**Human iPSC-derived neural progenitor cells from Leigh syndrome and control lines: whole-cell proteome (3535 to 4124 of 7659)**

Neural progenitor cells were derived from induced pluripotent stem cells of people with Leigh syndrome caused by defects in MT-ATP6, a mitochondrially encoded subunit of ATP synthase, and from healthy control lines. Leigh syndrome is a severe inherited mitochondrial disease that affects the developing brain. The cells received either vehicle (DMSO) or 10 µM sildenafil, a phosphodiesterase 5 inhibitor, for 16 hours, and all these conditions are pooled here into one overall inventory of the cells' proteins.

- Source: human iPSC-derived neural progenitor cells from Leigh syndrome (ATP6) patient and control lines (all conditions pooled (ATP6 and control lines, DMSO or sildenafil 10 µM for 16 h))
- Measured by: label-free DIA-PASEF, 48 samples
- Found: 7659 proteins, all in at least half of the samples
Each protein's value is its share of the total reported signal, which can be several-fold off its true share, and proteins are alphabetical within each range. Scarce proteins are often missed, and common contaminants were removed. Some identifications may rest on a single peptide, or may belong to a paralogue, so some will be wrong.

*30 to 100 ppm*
Aladin (AAAS); AP2-associated protein kinase 1 (AAK1); Alanine--tRNA ligase, mitochondrial (AARS2); Iron-sulfur clusters transporter ABCB7, mitochondrial (ABCB7); ATP-binding cassette sub-family C member 4 (ABCC4); ATP-binding cassette sub-family F member 3 (ABCF3); Abl interactor 2 (ABI2); Activator of basal transcription 1 (ABT1); Arf-GAP with coiled-coil, ANK repeat and PH domain-containing protein 2 (ACAP2); Lysosomal acid phosphatase (ACP2); Acetyl-coenzyme A synthetase, cytoplasmic (ACSS2); Actin-related protein 5 (ACTR5); AF4/FMR2 family member 4 (AFF4); Glycogen debranching enzyme (AGL); Cytosolic carboxypeptidase 1 (AGTPBP1); Neuroblast differentiation-associated protein AHNAK (AHNAK); A-kinase anchor protein 11 (AKAP11); A-kinase anchor protein 13 (AKAP13); AKAP2; Chitobiosyldiphosphodolichol beta-mannosyltransferase (ALG1); GDP-Man:Man(3)GlcNAc(2)-PP-Dol alpha-1,2-mannosyltransferase (ALG11); Alpha-1,2-mannosyltransferase ALG9 (ALG9); DNA oxidative demethylase ALKBH2 (ALKBH2); Alsin (ALS2); Anaphase-promoting complex subunit 1 (ANAPC1); Anaphase-promoting complex subunit 2 (ANAPC2); Protein angel homolog 2 (ANGEL2); Ankyrin repeat domain-containing protein 11 (ANKRD11); Anosmin-1 (ANOS1).
AP-1 complex subunit sigma-2 (AP1S2); Amyloid beta precursor protein binding family B member 1 (APBB1); Amyloid beta precursor like protein 2 (APLP2); Aprataxin (APTX); Rho guanine nucleotide exchange factor 1 (ARHGEF1); Rho guanine nucleotide exchange factor 12 (ARHGEF12); Rho guanine nucleotide exchange factor 40 (ARHGEF40); E3 ubiquitin-protein ligase ARIH2 (ARIH2); ARL14 effector protein (ARL14EP); ADP-ribosylation factor-like protein 15 (ARL15); Armadillo repeat-containing protein 10 (ARMC10); Armadillo repeat-containing protein 8 (ARMC8); cAMP-regulated phosphoprotein 19 (ARPP19); Arylsulfatase B (ARSB); ASNSD1 upstream open reading frame protein (ASDURF); Ubiquitin-like-conjugating enzyme ATG3 (ATG3); Cysteine protease ATG4B (ATG4B); Phospholipid-transporting ATPase IG (ATP11C); V-type proton ATPase subunit S1 (ATP6AP1); All-trans retinoic acid-induced differentiation factor (ATRAID); Ataxin-2 (ATXN2); Methylglutaconyl-CoA hydratase, mitochondrial (AUH); Autism susceptibility gene 2 protein (AUTS2); BRISC and BRCA1-A complex member 1 (BABAM1); BAG family molecular chaperone regulator 1 (BAG1); HMG box transcription factor BBX (BBX); Branched-chain-amino-acid aminotransferase, mitochondrial (BCAT2); 2-oxoisovalerate dehydrogenase subunit alpha, mitochondrial (BCKDHA); Bcl-2-like protein 13 (BCL2L13).
B-cell CLL/lymphoma 7 protein family member B (BCL7B); BCL-6 corepressor (BCOR); Breakpoint cluster region protein (BCR); BEN domain-containing protein 3 (BEND3); Baculoviral IAP repeat-containing protein 5 (BIRC5); RecQ-like DNA helicase BLM (BLM); Biogenesis of lysosome-related organelles complex 1 subunit 1 (BLOC1S1); Biogenesis of lysosome-related organelles complex 1 subunit 2 (BLOC1S2); Biorientation of chromosomes in cell division protein 1-like 1 (BOD1L1); Integrator complex assembly factor BRAT1 (BRAT1); Bromodomain-containing protein 9 (BRD9); BSD domain-containing protein 1 (BSDC1); Uncharacterized protein C1orf226 (C1orf226); Uncharacterized protein C1orf50 (C1orf50); Ashwin (C2orf49); Complement C3 (C3); C5orf51; VWFA and cache domain-containing protein 1 (CACHD1); Cell adhesion molecule 4 (CADM4); Calmodulin-regulated spectrin-associated protein 2 (CAMSAP2); Core-binding factor subunit beta (CBFB); E3 ubiquitin-protein ligase CBL (CBL); Coiled-coil domain-containing protein 127 (CCDC127); Coiled-coil domain-containing protein 134 (CCDC134); Coiled-coil domain-containing protein 22 (CCDC22); Coiled-coil domain-containing protein 85C (CCDC85C); Girdin (CCDC88A); Coiled-coil domain-containing protein 90B, mitochondrial (CCDC90B); Cyclin-T1 (CCNT1).
Cell division cycle protein 20 homolog (CDC20); Serine/threonine-protein kinase MRCK alpha (CDC42BPA); Cdc42 effector protein 4 (CDC42EP4); Cyclin-dependent kinase 11B (CDK11B); Cyclin-dependent kinase 13 (CDK13); Cyclin-dependent kinase 4 (CDK4); CDK5 regulatory subunit-associated protein 2 (CDK5RAP2); CUGBP Elav-like family member 2 (CELF2); Centromere protein N (CENPN); Centrosomal protein of 85 kDa (CEP85); Cilia- and flagella-associated protein 298 (CFAP298); Cingulin-like protein 1 (CGNL1); Chromodomain-helicase-DNA-binding protein 3 (CHD3); Charged multivesicular body protein 2b (CHMP2B); Charged multivesicular body protein 4a (CHMP4A); N-chimaerin (CHN1); Protein Churchill (CHURC1); Citron Rho-interacting kinase (CIT); H(+)/Cl(-) exchange transporter 3 (CLCN3); H(+)/Cl(-) exchange transporter 6 (CLCN6); CAP-Gly domain-containing linker protein 1 (CLIP1); CAP-Gly domain-containing linker protein 2 (CLIP2); Clusterin (CLU); Clustered mitochondria protein homolog (CLUH); Conserved oligomeric Golgi complex subunit 3 (COG3); Conserved oligomeric Golgi complex subunit 6 (COG6); Conserved oligomeric Golgi complex subunit 7 (COG7); Collagen alpha-1(IV) chain (COL4A1); COMM domain-containing protein 10 (COMMD10).
COMM domain-containing protein 5 (COMMD5); Coronin-7 (CORO7); Cytochrome c oxidase subunit 7C, mitochondrial (COX7C); Carboxypeptidase E (CPE); Protein cereblon (CRBN); Beta-crystallin A3 (CRYBA1); Casein kinase I isoform delta (CSNK1D); RNA polymerase II subunit A C-terminal domain phosphatase (CTDP1); Catenin delta-2 (CTNND2); CTTNBP2 N-terminal-like protein (CTTNBP2NL); CUE domain-containing protein 2 (CUEDC2); Copper homeostasis protein cutC homolog (CUTC); Spliceosome-associated protein CWC27 homolog (CWC27); CXXC-type zinc finger protein 1 (CXXC1); NADH-cytochrome b5 reductase 1 (CYB5R1); Cytoplasmic FMR1-interacting protein 1 (CYFIP1); Cytochrome P450 27C1 (CYP27C1); Death-associated protein kinase 1 (DAPK1); DDB1- and CUL4-associated factor 1 (DCAF1); DDB1- and CUL4-associated factor 16 (DCAF16); mRNA-decapping enzyme 1A (DCP1A); Dynactin subunit 6 (DCTN6); DCN1-like protein 5 (DCUN1D5); Triacylglycerol hydrolase DDHD2 (DDHD2); ATP-dependent RNA helicase DDX55 (DDX55); 7-dehydrocholesterol reductase (DHCR7); Probable ATP-dependent RNA helicase DHX37 (DHX37); ATP-dependent RNA helicase DHX8 (DHX8); Dynein axonemal heavy chain 7 (DNAH7).
DnaJ homolog subfamily C member 13 (DNAJC13); DnaJ homolog subfamily C member 2 (DNAJC2); DnaJ homolog subfamily C member 21 (DNAJC21); Dedicator of cytokinesis protein 5 (DOCK5); Diphthamide biosynthesis protein 3 (DPH3); Protein Dr1 (DR1); Kinetochore-associated protein DSN1 homolog (DSN1); Dysbindin (DTNBP1); tRNA-dihydrouridine(16/17) synthase [NAD(P)(+)]-like (DUS1L); tRNA-dihydrouridine(47) synthase [NAD(P)(+)]-like (DUS3L); E2F-associated phosphoprotein (EAPP); ER degradation-enhancing alpha-mannosidase-like protein 3 (EDEM3); Endonuclease/exonuclease/phosphatase family domain-containing protein 1 (EEPD1); Ephrin-B2 (EFNB2); Probable RNA-binding protein EIF1AD (EIF1AD); Translation initiation factor eIF2B subunit epsilon (EIF2B5); Eukaryotic translation initiation factor 4E type 2 (EIF4E2); ELAV-like protein 2 (ELAVL2); Bis(5'-adenosyl)-triphosphatase ENPP4 (ENPP4); Histone acetyltransferase p300 (EP300); ELKS/Rab6-interacting/CAST family member 1 (ERC1); DNA repair endonuclease XPF (ERCC4); 3'-5' exoribonuclease 1 (ERI1); Endoplasmic reticulum lectin 1 (ERLEC1); Ethanolamine kinase 1 (ETNK1); Exocyst complex component 3 (EXOC3); Nuclease EXOG, mitochondrial (EXOG); Exostosin-like 3 (EXTL3); Histone-lysine N-methyltransferase EZH2 (EZH2).
Junctional adhesion molecule A (F11R); FAS-associated death domain protein (FADD); FAS-associated factor 2 (FAF2); Oxaloacetate tautomerase FAHD2A, mitochondrial (FAHD2A); Soluble lamin-associated protein of 75 kDa (FAM169A); Glycosaminoglycan xylosylkinase (FAM20B); Protein FAM219A (FAM219A); FAM92A; Fanconi anemia group M protein (FANCM); Fatty acyl-CoA reductase 1 (FAR1); Protocadherin Fat 3 (FAT3); Protocadherin Fat 4 (FAT4); Fibulin-1 (FBLN1); F-box only protein 28 (FBXO28); Fasciculation and elongation protein zeta-1 (FEZ1); Fibroblast growth factor 2 (FGF2); Fibroblast growth factor receptor 1 (FGFR1); Forkhead-associated domain-containing protein 1 (FHAD1); Filamin-A-interacting protein 1 (FILIP1); Choline/ethanolamine transporter FLVCR1 (FLVCR1); Forkhead box protein K2 (FOXK2); Protein furry homolog-like (FRYL); Fibronectin type III and SPRY domain-containing protein 1 (FSD1); Frataxin, mitochondrial (FXN); Frizzled-2 (FZD2); Polypeptide N-acetylgalactosaminyltransferase 16 (GALNT16); Guanidinoacetate N-methyltransferase (GAMT); GBA; Grancalcin (GCA).
Glutaryl-CoA dehydrogenase, mitochondrial (GCDH); Golgi to ER traffic protein 4 homolog (GET4); Ribosome-releasing factor 2, mitochondrial (GFM2); ADP-ribosylation factor-binding protein GGA1 (GGA1); Glucose-induced degradation protein 8 homolog (GID8); GRB10-interacting GYF protein 1 (GIGYF1); DNA replication complex GINS protein PSF1 (GINS1); ARF GTPase-activating protein GIT1 (GIT1); Zinc finger protein GLI2 (GLI2); Transcriptional activator GLI3 (GLI3); Glutaredoxin-related protein 5, mitochondrial (GLRX5); Geminin (GMNN); Guanine nucleotide-binding protein subunit beta-like protein 1 (GNB1L); Guanine nucleotide-binding protein G(I)/G(S)/G(O) subunit gamma-10 (GNG10); Guanine nucleotide-binding protein-like 3-like protein (GNL3L); Golgin subfamily A member 4 (GOLGA4); G patch domain-containing protein 8 (GPATCH8); Glycerol-3-phosphate dehydrogenase 1-like protein (GPD1L); GPN-loop GTPase 1 (GPN1); G protein-regulated inducer of neurite outgrowth 1 (GPRIN1); Metabotropic glutamate receptor 2 (GRM2); Gasdermin-E (GSDME); Eukaryotic peptide chain release factor GTP-binding subunit ERF3B (GSPT2); Transcription initiation factor IIB (GTF2B); G2 and S phase-expressed protein 1 (GTSE1); Histone H1.1 (H1-1); HAUS augmin-like complex subunit 4 (HAUS4); HEAT repeat-containing protein 3 (HEATR3); Heme-binding protein 1 (HEBP1).
Probable E3 ubiquitin-protein ligase HERC4 (HERC4); Adenosine 5'-monophosphoramidase HINT3 (HINT3); Protein HIRA (HIRA); Biotin--protein ligase (HLCS); 3-hydroxy-3-methylglutaryl-coenzyme A reductase (HMGCR); Isocitrate dehydrogenase [NAD] subunit gamma, mitochondrial (IDH3G); Intraflagellar transport protein 52 homolog (IFT52); Intraflagellar transport protein 81 homolog (IFT81); NF-kappa-B essential modulator (IKBKG); U3 small nucleolar ribonucleoprotein protein IMP3 (IMP3); Integrator complex subunit 10 (INTS10); Integrator complex subunit 13 (INTS13); Integrator complex subunit 2 (INTS2); Integrator complex subunit 8 (INTS8); Iron-sulfur cluster assembly 1 homolog, mitochondrial (ISCA1); Integrin alpha-6 (ITGA6); Integrin alpha-V (ITGAV); Integrin beta-8 (ITGB8); Protein jagunal homolog 1 (JAGN1); Protein JTB (JTB); Junction plakoglobin (JUP); Lysine-specific demethylase 2A (KDM2A); Lysine-specific demethylase 5B (KDM5B); Uncharacterized protein KIAA0513 (KIAA0513); Kinesin-like protein KIF15 (KIF15); Kinesin-like protein KIF3A (KIF3A); Kinesin heavy chain isoform 5A (KIF5A); Kelch domain-containing protein 4 (KLHDC4); Kelch-like protein 22 (KLHL22).
Histone-lysine N-methyltransferase 2A (KMT2A); Protein KTI12 homolog (KTI12); Kynurenine--oxoglutarate transaminase 1 (KYAT1); Lethal(3)malignant brain tumor-like protein 3 (L3MBTL3); Ragulator complex protein LAMTOR4 (LAMTOR4); Xylosyl- and glucuronyltransferase LARGE1 (LARGE1); La-related protein 4B (LARP4B); Leukocyte receptor cluster member 8 (LENG8); LIM domain-containing protein 1 (LIMD1); Leucine-rich repeat-containing protein 17 (LRRC17); Latent-transforming growth factor beta-binding protein 1 (LTBP1); E3 ubiquitin-protein ligase listerin (LTN1); Lysophospholipase-like protein 1 (LYPLAL1); Membrane-associated guanylate kinase, WW and PDZ domain-containing protein 1 (MAGI1); Mitogen-activated protein kinase 8 (MAPK8); Malonyl-CoA-acyl carrier protein transacylase, mitochondrial (MCAT); Mediator of RNA polymerase II transcription subunit 12 (MED12); Mediator of RNA polymerase II transcription subunit 15 (MED15); Mediator of RNA polymerase II transcription subunit 21 (MED21); Mediator of RNA polymerase II transcription subunit 24 (MED24); Mediator of RNA polymerase II transcription subunit 4 (MED4); Menin (MEN1); rRNA N(6)-adenosine-methyltransferase METTL5 (METTL5); RNA-binding E3 ubiquitin-protein ligase MEX3C (MEX3C); Mitofusin-2 (MFN2); MAX gene-associated protein (MGA); Calcium uptake protein 1, mitochondrial (MICU1); Calcium uptake protein 2, mitochondrial (MICU2); E3 ubiquitin-protein ligase Midline-1 (MID1).
Migration and invasion enhancer 1 (MIEN1); Myeloid leukemia factor 2 (MLF2); Protein ENL (MLLT1); Multiple myeloma tumor-associated protein 2 (MMTAG2); Large ribosomal subunit protein uL2m (MRPL2); Large ribosomal subunit protein mL38 (MRPL38); Large ribosomal subunit protein mL42 (MRPL42); Large ribosomal subunit protein mL55 (MRPL55); Male-specific lethal 1 homolog (MSL1); Methionine-R-sulfoxide reductase B2, mitochondrial (MSRB2); Mitochondrial carrier homolog 1 (MTCH1); Mitochondrial fission regulator 1 (MTFR1); Mitochondrial fission regulator 1-like (MTFR1L); Mitochondrial ribosome-associated GTPase 1 (MTG1); Translation initiation factor IF-3, mitochondrial (MTIF3); Serine/threonine-protein kinase mTOR (MTOR); Mitochondrial ubiquitin ligase activator of NFKB 1 (MUL1); Multivesicular body subunit 12B (MVB12B); Unconventional myosin-Ic (MYO1C); Condensin-2 complex subunit D3 (NCAPD3); Neurochondrin (NCDN); Nuclear receptor corepressor 1 (NCOR1); Protein arginine methyltransferase NDUFAF7, mitochondrial (NDUFAF7); NADH dehydrogenase [ubiquinone] 1 beta subcomplex subunit 8, mitochondrial (NDUFB8); Adaptin ear-binding coat-associated protein 1 (NECAP1); Nectin-2 (NECTIN2); Nucleolar protein 11 (NOL11); Nucleolar protein 8 (NOL8); Nucleolar protein 9 (NOP9).
Carboxyl-terminal PDZ ligand of neuronal nitric oxide synthase protein (NOS1AP); Nucleoplasmin-3 (NPM3); Neuroplastin (NPTN); NAD(P)H dehydrogenase [quinone] 1 (NQO1); COUP transcription factor 1 (NR2F1); Nuclear receptor-binding factor 2 (NRBF2); Kinetochore-associated protein NSL1 homolog (NSL1); Non-structural maintenance of chromosomes element 3 homolog (NSMCE3); 5'-nucleotidase domain-containing protein 1 (NT5DC1); Netrin-1 (NTN1); Iron-sulfur cluster transfer protein NUBPL (NUBPL); Bis(5'-nucleosyl)-tetraphosphatase [asymmetrical] (NUDT2); ADP-ribose pyrophosphatase, mitochondrial (NUDT9); Nuclear pore complex protein Nup160 (NUP160); Nucleoporin NUP42 (NUP42); ORC ubiquitin ligase 1 (OBI1); Prolyl 3-hydroxylase OGFOD1 (OGFOD1); Origin recognition complex subunit 5 (ORC5); Origin recognition complex subunit 6 (ORC6); Oxysterol-binding protein 2 (OSBP2); tRNA N6-adenosine threonylcarbamoyltransferase, mitochondrial (OSGEPL1); 4'-phosphopantetheine phosphatase (PANK4); Pannexin-1 (PANX1); Partitioning defective 3 homolog (PARD3); Paired box protein Pax-3 (PAX3); PAX3- and PAX7-binding protein 1 (PAXBP1); Polycomb group RING finger protein 2 (PCGF2); Programmed cell death protein 2-like (PDCD2L); Pyruvate dehydrogenase phosphatase regulatory subunit, mitochondrial (PDPR).
Pyridoxal-dependent decarboxylase domain-containing protein 1 (PDXDC1); Peroxisomal ATPase PEX1 (PEX1); Peroxisomal biogenesis factor 19 (PEX19); Glucose 1,6-bisphosphate synthase (PGM2L1); Polyhomeotic-like protein 1 (PHC1); PHD finger protein 20-like protein 1 (PHF20L1); PHD finger protein 3 (PHF3); Phosphorylase b kinase regulatory subunit beta (PHKB); Phytanoyl-CoA dioxygenase, peroxisomal (PHYH); GPI-anchor transamidase component PIGT (PIGT); Phosphatidylinositol 4-phosphate 3-kinase C2 domain-containing subunit beta (PIK3C2B); Phosphoinositide 3-kinase regulatory subunit 4 (PIK3R4); Phosphatidylinositol 5-phosphate 4-kinase type-2 gamma (PIP4K2C); 1-phosphatidylinositol 4,5-bisphosphate phosphodiesterase beta-3 (PLCB3); 1-phosphatidylinositol 4,5-bisphosphate phosphodiesterase eta-1 (PLCH1); Pleckstrin homology domain-containing family A member 5 (PLEKHA5); Pleckstrin homology domain-containing family A member 7 (PLEKHA7); Plasminogen receptor (KT) (PLGRKT); Serine/threonine-protein kinase PLK1 (PLK1); Multifunctional procollagen lysine hydroxylase and glycosyltransferase LH3 (PLOD3); Plastin-1 (PLS1); Melanocyte protein PMEL (PMEL); Protein PML (PML); PMS1 protein homolog 1 (PMS1); Protein O-glucosyltransferase 3 (POGLUT3); DNA polymerase epsilon subunit 4 (POLE4); DNA polymerase subunit gamma-1 (POLG); DNA-directed RNA polymerase III subunit RPC3 (POLR3C); DNA-directed RNA polymerase III subunit RPC4 (POLR3D).
DNA-directed RNA polymerase, mitochondrial (POLRMT); Ribonuclease P protein subunit p29 (POP4); Liprin-alpha-1 (PPFIA1); RING-type E3 ubiquitin-protein ligase PPIL2 (PPIL2); Protein phosphatase 1E (PPM1E); Protein phosphatase 1 regulatory subunit 21 (PPP1R21); Neurabin-1 (PPP1R9A); Neurabin-2 (PPP1R9B); Protein phosphatase 3 catalytic subunit alpha (PPP3CA); 5'-AMP-activated protein kinase subunit gamma-1 (PRKAG1); Protein kinase C iota type (PRKCI); Prominin-1 (PROM1); Pre-mRNA-splicing factor 18 (PRPF18); Homologous-pairing protein 2 homolog (PSMC3IP); PSME3-interacting protein (PSME3IP1); Proteasome assembly chaperone 2 (PSMG2); Proline/serine-rich coiled-coil protein 1 (PSRC1); Polypyrimidine tract-binding protein 3 (PTBP3); Tyrosine-protein phosphatase non-receptor type 13 (PTPN13); PWWP domain-containing protein 2A (PWWP2A); Sulfhydryl oxidase 2 (QSOX2); Ras-related protein Rab-30 (RAB30); Ras-related protein Rab-3A (RAB3A); Ras-related protein Rab-4A (RAB4A); Retinoic acid-induced protein 1 (RAI1); Ral GTPase-activating protein subunit beta (RALGAPB); RNA guanine-N7 methyltransferase activating subunit (RAMAC); Ran-binding protein 10 (RANBP10); Ran-binding protein 9 (RANBP9).
Ras-related protein Rap-2c (RAP2C); Rap guanine nucleotide exchange factor 6 (RAPGEF6); Probable arginine--tRNA ligase, mitochondrial (RARS2); Ras GTPase-activating protein nGAP (RASAL2); Probable RNA-binding protein 19 (RBM19); RNA-binding protein 38 (RBM38); RNA-binding protein 7 (RBM7); Roquin-2 (RC3H2); Retinol dehydrogenase 14 (RDH14); DNA-binding protein REPIN1 (REPIN1); RalBP1-associated Eps domain-containing protein 1 (REPS1); Transcription factor RFX4 (RFX4); Repulsive guidance molecule A (RGMA); Rhophilin-2 (RHPN2); E3 ubiquitin-protein ligase RING1 (RING1); Regulator of MON1-CCZ1 complex (RMC1); Required for meiotic nuclear division protein 1 homolog (RMND1); E3 ubiquitin-protein ligase RNF113A (RNF113A); E3 ubiquitin-protein ligase RNF126 (RNF126); E3 ubiquitin-protein ligase RNF13 (RNF13); E3 ubiquitin-protein ligase RNF181 (RNF181); Ribonuclease P protein subunit p38 (RPP38); Active regulator of SIRT1 (RPS19BP1); Lysine-specific demethylase 9 (RSBN1); NAD(P)H oxidoreductase RTN4IP1, mitochondrial (RTN4IP1); Protein Smaug homolog 2 (SAMD4B); Small COPII coat GTPase SAR1B (SAR1B); Protein strawberry notch homolog 1 (SBNO1); Stearoyl-CoA desaturase 5 (SCD5).
Sec1 family domain-containing protein 2 (SCFD2); Protein SCO2 homolog, mitochondrial (SCO2); Splicing regulator SDE2 (SDE2); Vesicle-trafficking protein SEC22a (SEC22A); Protein transport protein Sec24A (SEC24A); Protein transport protein Sec61 subunit alpha isoform 1 (SEC61A1); Selenoprotein N (SELENON); Sentrin-specific protease 1 (SENP1); Septin-10 (SEPTIN10); Septin-5 (SEPTIN5); Glia-derived nexin (SERPINE2); Histone-lysine N-methyltransferase SETD2 (SETD2); SH3 domain-binding glutamic acid-rich-like protein 2 (SH3BGRL2); SH3 domain-binding protein 4 (SH3BP4); Endophilin-B2 (SH3GLB2); Shootin-1 (SHTN1); SKIV2L; S-phase kinase-associated protein 2 (SKP2); Neutral amino acid transporter A (SLC1A4); Mothers against decapentaplegic homolog 2 (SMAD2); Stromal membrane-associated protein 2 (SMAP2); SWI/SNF-related matrix-associated actin-dependent regulator of chromatin subfamily D member 3 (SMARCD3); Small integral membrane protein 20 (SMIM20); Protein-lysine N-trimethyltransferase SMYD5 (SMYD5); Alpha-synuclein (SNCA); Beta-2-syntrophin (SNTB2); Sorting nexin-17 (SNX17); Transcription factor Sp3 (SP3); Maspardin (SPG21).
Sequestosome-1 (SQSTM1); Serum response factor-binding protein 1 (SRFBP1); RNA polymerase II subunit A C-terminal domain phosphatase SSU72 (SSU72); Stromal interaction molecule 1 (STIM1); Striatin-4 (STRN4); Succinyl-CoA:glutarate CoA-transferase (SUGCT); Small ubiquitin-related modifier 3 (SUMO3); SUN domain-containing protein 2 (SUN2); Sulfite oxidase, mitochondrial (SUOX); Surfeit locus protein 1 (SURF1); Surfeit locus protein 6 (SURF6); Polycomb protein SUZ12 (SUZ12); Synaptic vesicle glycoprotein 2A (SV2A); Supervillin (SVIL); Synergin gamma (SYNRG); Transcriptional adapter 1 (TADA1); Transcription initiation factor TFIID subunit 9B (TAF9B); Phosphatidate cytidylyltransferase, mitochondrial (TAMM41); Serine/threonine-protein kinase TAO2 (TAOK2); Threonine--tRNA ligase 2, cytoplasmic (TARS3); Protein TASOR (TASOR); TBC1 domain family member 24 (TBC1D24); TATA box-binding protein-like 1 (TBPL1); TRPM8 channel-associated factor 1 (TCAF1); Tyrosyl-DNA phosphodiesterase 2 (TDP2); Teneurin-3 (TENM3); Dimethyladenosine transferase 1, mitochondrial (TFB1M); TGF-beta receptor type-1 (TGFBR1); tRNA (guanine(6)-N(2))-methyltransferase THUMP3 (THUMPD3).
Mitochondrial import inner membrane translocase subunit Tim10 B (TIMM10B); Complex I assembly factor TIMMDC1, mitochondrial (TIMMDC1); Tight junction-associated protein 1 (TJAP1); Delta(14)-sterol reductase TM7SF2 (TM7SF2); Transmembrane 9 superfamily member 1 (TM9SF1); Protein TMED8 (TMED8); Transmembrane protein 201 (TMEM201); Transmembrane protein 209 (TMEM209); Transmembrane protein 214 (TMEM214); Transmembrane protein 263 (TMEM263); Novel acetylcholine receptor chaperone (TMEM35A); Transmembrane protein 94 (TMEM94); Trimethyllysine dioxygenase, mitochondrial (TMLHE); Transportin-2 (TNPO2); Trinucleotide repeat-containing gene 18 protein (TNRC18); Target of Myb1 membrane trafficking protein (TOM1); DNA topoisomerase 3-beta-1 (TOP3B); TOR1AIP2; Tropomyosin alpha-1 chain (TPM1); Thiopurine S-methyltransferase (TPMT); TRAF-type zinc finger domain-containing protein 1 (TRAFD1); Trafficking protein particle complex subunit 11 (TRAPPC11); Trafficking protein particle complex subunit 2-like protein (TRAPPC2L); E3 ubiquitin-protein ligase TRIM13 (TRIM13); Thyroid receptor-interacting protein 11 (TRIP11); Activating signal cointegrator 1 (TRIP4); Pseudouridylate synthase TRUB2, mitochondrial (TRUB2); Tuberin (TSC2); TSC22 domain family protein 3 (TSC22D3).
Teashirt homolog 3 (TSHZ3); Tetraspanin-3 (TSPAN3); Tetratricopeptide repeat protein 14 (TTC14); Tetratricopeptide repeat protein 38 (TTC38); Tetratricopeptide repeat protein 5 (TTC5); TELO2-interacting protein 2 (TTI2); Dolichyl-diphosphooligosaccharide--protein glycosyltransferase subunit TUSC3 (TUSC3); Twisted gastrulation protein homolog 1 (TWSG1); Thioredoxin domain-containing protein 15 (TXNDC15); UDP-N-acetylhexosamine pyrophosphorylase (UAP1); NEDD8-conjugating enzyme UBE2F (UBE2F); Ubiquitin/ISG15-conjugating enzyme E2 L6 (UBE2L6); Ubiquitin-conjugating enzyme E2 T (UBE2T); Ubiquitin-like protein 7 (UBL7); E3 ubiquitin-protein ligase UHRF2 (UHRF2); Protein unc-119 homolog A (UNC119); Cytochrome b-c1 complex subunit 6, mitochondrial (UQCRH); Uroporphyrinogen decarboxylase (UROD); Upstream stimulatory factor 2 (USF2); Ubiquitin carboxyl-terminal hydrolase 15 (USP15); Ubiquitin carboxyl-terminal hydrolase 24 (USP24); Ubiquitin carboxyl-terminal hydrolase 8 (USP8); Vesicle-associated membrane protein 2 (VAMP2); Vesicle-associated membrane protein 7 (VAMP7); Guanine nucleotide exchange factor VAV3 (VAV3); Versican core protein (VCAN); Spermatogenesis-defective protein 39 homolog (VIPAS39); Vacuolar protein sorting-associated protein 11 homolog (VPS11); Vacuolar protein sorting-associated protein 26B (VPS26B).
Vacuolar protein sorting-associated protein 37B (VPS37B); Vam6/Vps39-like protein (VPS39); Vacuolar protein sorting-associated protein 41 homolog (VPS41); Vacuolar protein sorting-associated protein 51 homolog (VPS51); Vesicle transport through interaction with t-SNAREs homolog 1A (VTI1A); WW domain-binding protein 4 (WBP4); WD repeat-containing protein 35 (WDR35); WD repeat-containing protein 55 (WDR55); WD repeat-containing protein 76 (WDR76); WD repeat-containing protein 89 (WDR89); Wolframin (WFS1); Sialate:O-sulfotransferase 1 (WSCD1); Solute carrier family 53 member 1 (XPR1); Y-box-binding protein 3 (YBX3); YEATS domain-containing protein 2 (YEATS2); YEATS domain-containing protein 4 (YEATS4); Transcriptional repressor protein YY1 (YY1); Zinc finger and BTB domain-containing protein 44 (ZBTB44); Zinc finger CCCH-type antiviral protein 1 (ZC3HAV1); Zinc finger CCHC domain-containing protein 17 (ZCCHC17); Palmitoyltransferase ZDHHC3 (ZDHHC3); mRNA decay activator protein ZFP36L1 (ZFP36L1); E3 ubiquitin-protein ligase ZFP91 (ZFP91); Zinc finger FYVE domain-containing protein 16 (ZFYVE16); Abscission/NoCut checkpoint regulator (ZFYVE19); Zinc finger MYND domain-containing protein 11 (ZMYND11); Zinc finger protein 121 (ZNF121); Zinc finger protein OZF (ZNF146); Zinc finger protein 316 (ZNF316).
Zinc finger protein 318 (ZNF318); Zinc finger protein 428 (ZNF428); Zinc finger protein 518A (ZNF518A); Zinc finger protein 521 (ZNF521); Zinc finger protein 532 (ZNF532); Zinc finger protein 574 (ZNF574); Zinc finger protein 608 (ZNF608); Zinc finger protein 629 (ZNF629); Zinc finger protein 740 (ZNF740); Zinc finger protein 830 (ZNF830).